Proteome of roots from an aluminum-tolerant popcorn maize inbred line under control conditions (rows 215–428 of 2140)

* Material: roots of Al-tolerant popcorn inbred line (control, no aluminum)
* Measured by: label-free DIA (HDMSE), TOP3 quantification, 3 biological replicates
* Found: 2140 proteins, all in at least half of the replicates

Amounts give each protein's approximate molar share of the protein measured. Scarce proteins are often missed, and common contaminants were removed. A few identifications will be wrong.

215. LOC542483, Pyruvate dehydrogenase E1 component subunit beta [Q9ZQY2]: 0.11%
216. LOC100284092, Actin-1 [B6TQ08]: 0.11%
217. ZEAMMB73_Zm00001d008739, 2-hydroxyacyl-CoA lyase [A0A1D6FF26]: 0.11%
218. LOC103630633, ATP-dependent 6-phosphofructokinase [A0A1D6MAI0]: 0.11%
219. LOC103649870, Pectin acetylesterase [A0A1D6MMW2]: 0.11%
220. LOC541946, Glycine cleavage system P protein [K7TIN2]: 0.11%
221. ZEAMMB73_Zm00001d046549, 110 kDa U5 small nuclear ribonucleoprotein component CLO [A0A1D6P3B9]: 0.11%
222. ZEAMMB73_Zm00001d039079, Isocitrate dehydrogenase2 [A0A1D6MDG5]: 0.11%
223. ZEAMMB73_Zm00001d029558, Pathogenesis-related protein 1 [A0A1D6K5Y8]: 0.1%
224. PEP4, Phosphoenolpyruvate carboxylase 2 [P51059]: 0.1%
225. LOC100282568, Adenine phosphoribosyltransferase 1 chloroplastic [B4FS03]: 0.1%
226. LOC103633334, ARM repeat superfamily protein [A0A1D6IHP1]: 0.1%
227. ZEAMMB73_Zm00001d006760, Eukaryotic translation initiation factor 5A [B6SIL7]: 0.1%
228. LOC100384473, Heat shock protein 90-2 [C4J3K8]: 0.1%
229. LOC100193485, 26S proteasome non-ATPase regulatory subunit 11-like protein [B4FF65]: 0.1%
230. LOC103653580, Peptidyl-prolyl cis-trans isomerase [K7TWV7]: 0.1%
231. LOC100194360, S-adenosylmethionine synthase [B4FIE9]: 0.1%
232. LOC100283392, Peroxiredoxin [B4FN24]: 0.1%
233. LOC100217298, Aldose 1-epimerase [B4FMF7]: 0.1%
234. LOC100282567, Eukaryotic translation initiation factor 6 [B4FKD5]: 0.1%
235. P93805, Phosphoglucomutase, cytoplasmic 2: 0.1%
236. ZEAMMB73_Zm00001d049187, 6-phosphogluconate dehydrogenase, decarboxylating [K7TVZ1]: 0.099%
237. ZEAMMB73_Zm00001d044339, Aldehyde dehydrogenase3 [A0A1D6NL28]: 0.099%
238. LOC100192102, GDP-mannose 35-epimerase [B4FBC2]: 0.099%
239. ZEAMMB73_Zm00001d008244, Isocitrate dehydrogenase [A0A1D6FB67]: 0.099%
240. LOC100191222, Triosephosphate isomerase [B4FTJ0]: 0.098%
241. LOC100274592, Isocitrate dehydrogenase [K7V067]: 0.098%
242. CCP2, Cysteine proteinase 2 [Q10717]: 0.097%
243. ZEAMMB73_Zm00001d032947, Chitinase 1 [A0A1D6KV12]: 0.096%
244. ZEAMMB73_Zm00001d017522, Tripeptidyl-peptidase 2 [A0A1D6HFC6]: 0.096%
245. LOC103647533, Heat shock protein 90-2 [A0A1D6ES19]: 0.096%
246. LOC100272979, 3-dehydroquinate synthase chloroplastic [A0A1D6EU26]: 0.096%
247. LOC100282332, Vacuolar protein sorting 26 [B4FT16]: 0.095%
248. ZEAMMB73_Zm00001d032370, Co-chaperone protein SBA1 [A0A1D6KQ94]: 0.095%
249. LOC542352, Pathogenesis related protein4 [B4FVP5]: 0.095%
250. ZEAMMB73_Zm00001d007383, Alpha-mannosidase [A0A1D6F5T2]: 0.094%
251. ZEAMMB73_Zm00001d034807, Late embryogenesis abundant protein group 2 [A0A1D6LBH9]: 0.094%
252. ZEAMMB73_Zm00001d044614, Clathrin heavy chain [A0A1D6NPU3]: 0.094%
253. ZEAMMB73_Zm00001d010614, 40S ribosomal protein S26 [A0A1D6FSD1]: 0.094%
254. LOC100284805, 10-deacetylbaccatin III 10-O-acetyltransferase [B6TXM6]: 0.093%
255. ZEAMMB73_Zm00001d010631, 60S ribosomal protein L24 [A0A1D6FSJ2]: 0.093%
256. ZEAMMB73_Zm00001d018966, Acidic endochitinase [A0A1D6HTN9]: 0.093%
257. A0A1D6EPA8, Voltage-dependent anion channel protein1a: 0.093%
258. LOC100283329, Succinate--CoA ligase [B6TH57]: 0.093%
259. LOC100383885, Putative alcohol dehydrogenase superfamily protein [C0PJR9]: 0.092%
260. LOC107548102, Peroxidase [D7NLB3]: 0.092%
261. LOC100381530, T-complex protein 1 subunit delta [C0HGT5]: 0.092%
262. ZEAMMB73_Zm00001d052050, Nudix hydrolase 3 [A0A1D6QCD2]: 0.092%
263. ZEAMMB73_Zm00001d015383, Glyceraldehyde-3-phosphate dehydrogenase [A0A1D6H1J5]: 0.092%
264. lox4, Lipoxygenase [C0P840]: 0.091%
265. LOC100273624, Tropinone reductase-like protein [B4FFM6]: 0.091%
266. ZEAMMB73_Zm00001d045139, Vacuolar proton pump homolog1 [A0A1D6NTY5]: 0.091%
267. ZEAMMB73_Zm00001d052003, 40S ribosomal protein S30 [A0A1D6QBW9]: 0.091%
268. ZEAMMB73_Zm00001d038776, Putative mitochondrial-processing peptidase subunit alpha-2 chloroplastic/mitochondrial [A0A1D6MAI5]: 0.09%
269. LOC100217141, Purple acid phosphatase [A0A1D6EVQ6]: 0.09%
270. ZEAMMB73_Zm00001d021050, Ribulose-phosphate 3-epimerase [A0A1D6I841]: 0.09%
271. LOC100502020, Fructose-bisphosphate aldolase [K7UY19]: 0.09%
272. ZEAMMB73_Zm00001d002339, 40S ribosomal protein S11 [B6T2A5]: 0.09%
273. LOC100501088, Lipase-like [C0PBS1]: 0.089%
274. ZEAMMB73_Zm00001d044665, V-type proton ATPase subunit C [B4G0U0]: 0.089%
275. ZEAMMB73_Zm00001d013737, Serpin-Z1 [A0A1D6GLS4]: 0.089%
276. ZEAMMB73_Zm00001d042088, Uridine 5'-monophosphate synthase [A0A1D6N1C9]: 0.089%
277. ZEAMMB73_Zm00001d016373, Aminopeptidase M1 [A0A1D6H708]: 0.089%
278. LOC100384793, Alanine aminotransferase9 [A0A1D6IJP9]: 0.088%
279. LOC100216577, Coatomer subunit beta' [A0A1D6LL09]: 0.088%
280. ZEAMMB73_Zm00001d042540, Lipoxygenase [A0A1D6N522]: 0.087%
281. ZEAMMB73_Zm00001d028735, Isopropylmalate dehydrogenase1 [A0A1D6JZ46]: 0.087%
282. ZEAMMB73_Zm00001d038841, Putative aldehyde dehydrogenase MIS1 [A0A1D6MB64]: 0.086%
283. PFK, ATP-dependent 6-phosphofructokinase [B6SVM3]: 0.086%
284. ZEAMMB73_Zm00001d003006, Aquaporin PIP2-5 [A0A1R3N4Y1]: 0.086%
285. ZEAMMB73_Zm00001d008318, Phosphoenolpyruvate carboxykinase [A0A1D6FBU2]: 0.086%
286. LOC100283693, Legumin-like protein [B6SLE7]: 0.085%
287. ZEAMMB73_Zm00001d012978, 40S ribosomal protein S23-2 [B4FMD3]: 0.085%
288. ZEAMMB73_Zm00001d040705, Peroxidase [A0A1D6MSC4]: 0.085%
289. LOC100501719, Dihydrolipoyl dehydrogenase [K7US39]: 0.084%
290. CCP1, Cysteine proteinase 1 [Q10716]: 0.084%
291. COMT, Caffeic acid 3-O-methyltransferase [Q06509]: 0.083%
292. ZEAMMB73_Zm00001d051161, Phenylalanine ammonia lyase3 [A0A1D6Q5B0]: 0.083%
293. LOC100284697, Eukaryotic initiation factor 4A [B4FBK3]: 0.083%
294. ZEAMMB73_Zm00001d023741, Alanine--tRNA ligase [A0A1D6IVA8]: 0.083%
295. LOC100274292, Hydroxyproline-rich glycoprotein family protein [B4G019]: 0.083%
296. ZEAMMB73_Zm00001d008379, Cysteine synthase1 [A0A1D6FCB6]: 0.083%
297. PAL1, Phenylalanine/tyrosine ammonia-lyase [Q8VXG7]: 0.082%
298. LOC100283475, Peptidyl-prolyl cis-trans isomerase [B6TIP7]: 0.082%
299. ZEAMMB73_Zm00001d011349, 3-N-debenzoyl-2-deoxytaxol N-benzoyltransferase [B6TQC0]: 0.082%
300. LOC100279833, OSJNBb0026E15.9-like protein [B8A095]: 0.081%
301. ZEAMMB73_Zm00001d040235, Cysteine synthase [A0A1D6MPD2]: 0.081%
302. LOC100192106, Patellin-1 [B4FBC9]: 0.081%
303. PIP2-4, Aquaporin PIP2-4 [Q9ATM6]: 0.081%
304. ZEAMMB73_Zm00001d015852, Lipoxygenase [A0A1D6H4B4]: 0.08%
305. LOC100283088, Glycosyltransferase [B7ZZ56]: 0.08%
306. ZEAMMB73_Zm00001d025240, 2-oxoglutarate dehydrogenase E1 component [A0A1D6J5R5]: 0.08%
307. LOC100192768, Soluble epoxide hydrolase [B4FNN8]: 0.08%
308. PURA, Adenylosuccinate synthetase, chloroplastic [O24578]: 0.08%
309. LOC100274480, Putative desiccation-related protein LEA14 [B4G1C1]: 0.079%
310. LOC103642212, Harpin inducing protein [B4FTY8]: 0.079%
311. atp4, ATPase subunit 4 [Q6R9J5]: 0.079%
312. LOC100193262, 40S ribosomal protein S26 [B4FEE7]: 0.079%
313. LOC100193890, Alpha-L-arabinofuranosidase 1 [C0P4P5]: 0.078%
314. ZEAMMB73_Zm00001d037521, Acyl-coenzyme A oxidase 4 peroxisomal [A0A1D6LYJ3]: 0.078%
315. nad7, NADH dehydrogenase subunit 7 [Q6R9G1]: 0.078%
316. ZEAMMB73_Zm00001d028750, Asparagine synthetase [glutamine-hydrolyzing] [A0A1D6JZD6]: 0.078%
317. ZEAMMB73_Zm00001d044683, Chalcone-flavonone isomerase family protein [A0A1D6NQP7]: 0.078%
318. LOC100282431, Peroxidase [A0A1D6KAW3]: 0.078%
319. ZEAMMB73_Zm00001d015459, 4-coumarate--CoA ligase 1 [A0A1D6H286]: 0.078%
320. ZEAMMB73_Zm00001d037346, Chromatin structure-remodeling complex protein SYD [A0A1D6LWT3]: 0.077%
321. LOC100282052, Peroxiredoxin [K7VFF7]: 0.077%
322. ZEAMMB73_Zm00001d039043, Aspartic proteinase A1 [A0A1D6MD15]: 0.077%
323. ZEAMMB73_Zm00001d015992, Uncharacterized protein [A0A1D6H4X3]: 0.077%
324. PLD1, Phospholipase D alpha 1 [Q43270]: 0.077%
325. LOC100279472, Ubiquitin-activating enzyme E1 2 [K7V1I3]: 0.077%
326. ZEAMMB73_Zm00001d018632, Pyridoxal 5'-phosphate synthase-like subunit PDX1.2 [A0A1D6HR41]: 0.077%
327. LOC542510, Phosphotransferase [K7VX77]: 0.077%
328. LOC542727, 3-phosphoshikimate 1-carboxyvinyltransferase [A0A1D6NVZ6]: 0.077%
329. LOC103635393, Peroxidase [A0A1D6K434]: 0.076%
330. LOC100275174, Citrate synthase [A0A1D6H6F1]: 0.075%
331. LOC100280536, Protein DJ-1 homolog D [B4F871]: 0.075%
332. LOC100280083, V-type proton ATPase subunit [C4J6R6]: 0.075%
333. ZEAMMB73_Zm00001d053453, Phosphoenolpyruvate carboxylase isoform 1 [A0A1D6QPU0]: 0.075%
334. LOC100216593, Eukaryotic translation initiation factor 3 subunit B [C0P790]: 0.075%
335. LOC100381466, Putative elongation factor 1-gamma 2 [A0A1D6H6Y2]: 0.075%
336. ZEAMMB73_Zm00001d047638, Calcium-dependent phosphotriesterase superfamily protein [A0A1D6PC23]: 0.074%
337. K7UCH1, Putative TCP-1/cpn60 chaperonin family protein: 0.074%
338. ZEAMMB73_Zm00001d022505, Superoxide dismutase [B6T056]: 0.074%
339. ZEAMMB73_Zm00001d005085, Ubiquitin-activating enzyme E1 2 [A0A1D6EJ56]: 0.074%
340. ZEAMMB73_Zm00001d013019, Mitochondrial Rho GTPase [A0A1D6GEZ5]: 0.074%
341. ZEAMMB73_Zm00001d045315, Proteasome subunit beta [A0A1D6NV82]: 0.074%
342. LOC100283791, Fiber protein Fb19 [B6TLW3]: 0.074%
343. LOC100277743, Triacylglycerol lipase-like 1 [K7VXF0]: 0.074%
344. pco097024a, Cell division control protein 48 homolog D [A0A1D6KUI9]: 0.073%
345. LOC100381643, Actin-7 [C0HHR4]: 0.073%
346. LOC100216609, Succinate--CoA ligase [B4FIV0]: 0.073%
347. A0A1D6DQG3, Acetyl-coenzyme A synthetase: 0.073%
348. ZEAMMB73_Zm00001d031929, Dihydroxy-acid dehydratase chloroplastic [A0A1D6KMC9]: 0.073%
349. LOC100273217, Alcohol dehydrogenase-like 2 [B4FTP4]: 0.073%
350. LOC100283201, Minor allergen Alt a 7 [B6TFN1]: 0.073%
351. ZEAMMB73_Zm00001d038792, Phosphotransferase [A0A1D6MAK9]: 0.073%
352. LOC542549, Nana plant2 [A0A096QRL3]: 0.072%
353. LOC100217251, 40S ribosomal protein S15a [B6TJ93]: 0.072%
354. LOC100193000, Triose phosphate isomerase2 [A0A1D6ETY2]: 0.072%
355. ZEAMMB73_Zm00001d031332, Heat shock protein 90-2 [A0A1D6KID1]: 0.072%
356. ZEAMMB73_Zm00001d009182, Enoyl-CoA hydratase1 [A0A1D6FI32]: 0.072%
357. LOC100273650, Putative carboxylesterase 8 [B4FWS6]: 0.071%
358. ZEAMMB73_Zm00001d043309, Glycosyl hydrolase family protein [A0A1D6NAD1]: 0.071%
359. LOC100192501, 3-ketoacyl-CoA thiolase 2 peroxisomal [B4FBK8]: 0.071%
360. LOC100283154, Sarcosine oxidase [A0A1D6MPA5]: 0.071%
361. LOC100282190, Pyrophosphate--fructose 6-phosphate 1-phosphotransferase subunit beta [B4FQM2]: 0.071%
362. ZEAMMB73_Zm00001d009761, Spliceosome RNA helicase BAT1 isoform 1 [A0A1D6FLR5]: 0.071%
363. LOC100272868, Putative cinnamyl alcohol dehydrogenase 6 [B4FR97]: 0.07%
364. BAK6, Disease resistance protein BAK6 [A0A1D6F5N5]: 0.07%
365. ZEAMMB73_Zm00001d030694, Thaumatin-like protein [A0A1D6KE00]: 0.07%
366. ZEAMMB73_Zm00001d052056, T-complex protein 1 subunit alpha [A0A1D6QCG6]: 0.07%
367. LOC542740, Glutathione S-transferase IV [B6SZY7]: 0.07%
368. ZEAMMB73_Zm00001d024194, Aspartic proteinase A1 [A0A1D6IXX2]: 0.07%
369. GLSF, Ferredoxin-dependent glutamate synthase, chloroplastic [P23225]: 0.07%
370. ZEAMMB73_Zm00001d036664, Putative phosphoglucomutase cytoplasmic 1 [A0A1D6LQ82]: 0.07%
371. ZEAMMB73_Zm00001d007884, MD-2-related lipid recognition domain-containing protein / ML domain-containing protein [A0A1D6F9G8]: 0.07%
372. PHYT II, Phytase [Q9ZRQ5]: 0.07%
373. ZEAMMB73_Zm00001d043098, Cytochrome b5 reductase [A0A1D6N8X4]: 0.069%
374. LOC732791, Pyruvate dehydrogenase E1 component subunit alpha [B4FGJ4]: 0.069%
375. LOC100283015, Methylthioribose kinase [A0A1D6JHK7]: 0.068%
376. LOC100193733, Peroxidase [B4FG39]: 0.068%
377. LOC103650892, 60S ribosomal protein L5-1 homolog a [A0A1D6N4X3]: 0.068%
378. LOC100284307, Aldolase-type TIM barrel family protein [C0PC61]: 0.068%
379. ZEAMMB73_Zm00001d049099, Protein disulfide-isomerase [A0A1D6PSB8]: 0.068%
380. PFP-ALPHA, Pyrophosphate--fructose 6-phosphate 1-phosphotransferase subunit alpha [B7ZYR6]: 0.067%
381. LOC100272855, T-complex protein 1 subunit eta [B4FBP0]: 0.066%
382. LOC542344, Plastid phosphate/phosphoenolpyruvate translocator2 [B4FTU3]: 0.066%
383. ZEAMMB73_Zm00001d047736, Asparagine synthetase [glutamine-hydrolyzing] [A0A1D6PCS4]: 0.066%
384. ZEAMMB73_Zm00001d051129, Succinate--CoA ligase [A0A1D6Q573]: 0.066%
385. ZEAMMB73_Zm00001d050917, Glycerophosphodiester phosphodiesterase GDPDL3 [C0PGU8]: 0.065%
386. ZEAMMB73_Zm00001d037770, Phosphoribosylformylglycinamidine cyclo-ligase [A0A1D6M0B3]: 0.065%
387. LOC100279566, Subtilisin-like protease SBT1.4 [A0A1D6HM49]: 0.065%
388. ZEAMMB73_Zm00001d036366, Basic endochitinase B [A0A1D6LMS1]: 0.065%
389. PIP2-3, Aquaporin PIP2-3 [Q9ATM7]: 0.065%
390. LOC100283444, Aspartate--tRNA ligase 2 cytoplasmic [C0P4T5]: 0.065%
391. ZEAMMB73_Zm00001d052335, Peroxidase [A0A1D6QGH7]: 0.065%
392. ZEAMMB73_Zm00001d050810, 2-hydroxy-3-oxopropionate reductase [A0A1D6Q3E1]: 0.065%
393. ZEAMMB73_Zm00001d029170, Superoxide dismutase [A0A1D6K364]: 0.065%
394. LOC100193804, 40S ribosomal protein S12 [B4FGC8]: 0.065%
395. LOC100283864, Gibberellin receptor GID1L2 [A0A1D6LVE5]: 0.065%
396. LOC103639463, Mitochondrial outer membrane protein porin 2 [C4IYM7]: 0.064%
397. ZEAMMB73_Zm00001d005925, Glucose-6-phosphate isomerase [A0A1D6ERL1]: 0.064%
398. LOC100191824, Cupredoxin superfamily protein [B4FAB0]: 0.064%
399. LOC100283964, Malonyl CoA-acyl carrier protein transacylase [B6TNM0]: 0.064%
400. ZEAMMB73_Zm00001d045606, Acyl-coenzyme A oxidase [A0A1D6NXN4]: 0.064%
401. SIR, Sulfite reductase [ferredoxin], chloroplastic [O23813]: 0.064%
402. LOC100279871, Fumarate hydratase 1 mitochondrial [C0PDA6]: 0.063%
403. ZEAMMB73_Zm00001d007161, Peroxidase [A0A1D6F4D2]: 0.063%
404. rf2d, Aldehyde dehydrogenase5 [Q8S529]: 0.063%
405. LOC100382844, Gamma carbonic anhydrase 2 mitochondrial [C0PB60]: 0.063%
406. ZEAMMB73_Zm00001d012407, Triose phosphate isomerase5 [A0A1D6G8L4]: 0.063%
407. LOC100194138, Coatomer subunit gamma [B6SV32]: 0.063%
408. ZEAMMB73_Zm00001d043628, Ketol-acid reductoisomerase chloroplastic [A0A1D6NDP3]: 0.063%
409. LOC100273432, Aspartyl protease AED1 [B4FVI0]: 0.063%
410. ZEAMMB73_Zm00001d024245, Glyoxylase1 [A0A1D6IYD6]: 0.063%
411. ZEAMMB73_Zm00001d032815, Glutamate-ammonia ligase [A0A1D6KU77]: 0.063%
412. ZEAMMB73_Zm00001d047893, Phosphoenolpyruvate carboxykinase homolog2 [A0A1D6PEH7]: 0.063%
413. ZEAMMB73_Zm00001d010529, Putative mediator of RNA polymerase II transcription subunit 37c [A0A1D6FRN7]: 0.062%
414. ZEAMMB73_Zm00001d044106, Glycosyltransferase [A0A1D6NHS9]: 0.062%
415. ZEAMMB73_Zm00001d014945, L-lactate dehydrogenase [B4FEG4]: 0.062%
416. ZEAMMB73_Zm00001d007508, T-complex protein 1 subunit theta [A0A1D6F6Y7]: 0.062%
417. ZEAMMB73_Zm00001d008218, Coatomer subunit beta [A0A1D6FAZ0]: 0.061%
418. ZmPCNA2, Proliferating cell nuclear antigen [Q9SAQ3]: 0.061%
419. ZEAMMB73_Zm00001d028709, Ascorbate peroxidase homolog3 [A0A1D6JYX5]: 0.061%
420. LOC100273396, Actin-7 [A0A1D6N6H1]: 0.061%
421. LOC100193482, Glutamate-1-semialdehyde 21-aminomutase 2 chloroplastic [B7ZYW4]: 0.061%
422. LOC100193491, Malate dehydrogenase [B4FZW5]: 0.061%
423. ZEAMMB73_Zm00001d033480, 5-methyltetrahydropteroyltriglutamate--homocysteine methyltransferase [A0A1D6KZ65]: 0.061%
424. ZEAMMB73_Zm00001d053865, Tyrosine-sulfated glycopeptide receptor 1 [K7UBP7]: 0.061%
425. LOC100383287, Eukaryotic translation initiation factor 2 gamma subunit [B6TNU0]: 0.061%
426. LOC100192829, Enoyl-[acyl-carrier-protein] reductase [B6TYG2]: 0.06%
427. LOC100285365, NAD(P)H dehydrogenase (Quinone) FQR1 [B4FWD0]: 0.06%
428. GST3, Glutathione S-transferase 3 [P04907]: 0.06%